Bacillus subtilis Large ribosomal subunit protein bL31B (rpmE2)

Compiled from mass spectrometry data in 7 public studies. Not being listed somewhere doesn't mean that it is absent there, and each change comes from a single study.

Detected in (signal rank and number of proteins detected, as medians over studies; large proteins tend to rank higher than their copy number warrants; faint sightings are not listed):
spores and germinating cells; #160 of 1500 (1 study)
spores; #210 of 1300 (1 study)
cultured cells; #940 of 1800 (3 studies, 840 to 940)
pellicle biofilm; #1100 of 2500 (1 study)

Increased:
75 g/L surfactin (10 min) vs untreated — Bacillus subtilis strain 168 (KM0) cells grown in mineral salt medium — 3.3× (n=3)
3% ethanol (60 min) vs untreated — Bacillus subtilis PY79 wild-type cells — 9.4× (n=3)
3% ethanol (60 min) vs untreated, in stressosome deletion strain — Bacillus subtilis PY79 cells with clean deletion of rsbRA-rsbS and all other stressosome components — 4.5× (n=3)
3% ethanol (60 min) vs untreated, in rsbRA/rsbS stop-codon strain — Bacillus subtilis PY79 cells with stop codons in rsbRA and rsbS and deletion of other stressosome components — 73× (n=3)
15 min at 54 °C vs before heat shock, wild type — Bacillus subtilis cultures grown in LB medium at 37 °C — 4.1× (n=3)
30 min at 54 °C vs before heat shock, wild type — Bacillus subtilis cultures grown in LB medium at 37 °C — 8.3× (n=3)
60 min at 54 °C vs before heat shock, wild type — Bacillus subtilis cultures grown in LB medium at 37 °C — 4.7× (n=3)
transition phase vs late exponential phase, wild type — Bacillus subtilis 168 cells grown in LB — 2.1× (n=4)
transition phase vs late exponential phase, ymcA deletion — Bacillus subtilis 168 cells grown in LB — 2.9× (n=4)
transition phase vs late exponential phase, (p)ppGpp0 mutant — Bacillus subtilis 168 cells grown in LB — 4.1× (n=4)
transition phase vs late exponential phase, (p)ppGpp0 ymcA double mutant — Bacillus subtilis 168 cells grown in LB — 3× (n=4)
20 h vs 8 h of biofilm growth — pellicle biofilm of Bacillus subtilis NCIB 3610 — 25× (n=3)
32 h vs 8 h of biofilm growth — pellicle biofilm of Bacillus subtilis NCIB 3610 — 24× (n=3)

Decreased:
ymcA deletion vs wild type, late exponential phase — Bacillus subtilis 168 cells grown in LB — 1.6× (n=4)
ymcA deletion vs (p)ppGpp0 parent, late exponential phase — Bacillus subtilis 168 cells grown in LB — 2.1× (n=4)